# Tudor domain-containing protein (SMNDC1), Gallus gallus

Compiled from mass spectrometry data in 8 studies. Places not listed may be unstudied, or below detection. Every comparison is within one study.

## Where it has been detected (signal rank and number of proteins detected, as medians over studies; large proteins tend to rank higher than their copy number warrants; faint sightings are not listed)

* midbrain: rank 980 of 5800 (1 study)
* bursa of Fabricius (Gallus gallus with Reticuloendotheliosis virus): rank 1200 of 5600 (1 study)
* DT40 cells: rank 1500 of 5100 (2 studies, 1200 to 1700)
* chondrogenic micromass culture: rank 1600 of 5900 (1 study)
* liver: rank 3400 of 5300 (1 study)
* brain: rank 4000 of 6300 (1 study)

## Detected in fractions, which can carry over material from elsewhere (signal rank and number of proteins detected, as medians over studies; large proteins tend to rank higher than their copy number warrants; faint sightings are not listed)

* DT40 cells, chromatin: rank 1200 of 4200 (1 study)

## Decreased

* day 15 vs day 1 of chondrogenic culture [chondrogenic micromass cultures from chicken embryonic limb bud chondroprogenitor cells]: 2-fold (n=3)
* day 6 vs day 1 of chondrogenic culture [chondrogenic micromass cultures from chicken embryonic limb bud chondroprogenitor cells]: 2.9-fold (n=3)

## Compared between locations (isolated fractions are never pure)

* migrasomes (collagen) vs cell body [Gallus gallus embryo cells]: 2-fold lower (n=3)
* migrasomes (trypsin) vs cell body [Gallus gallus embryo cells]: 1.9-fold lower (n=2)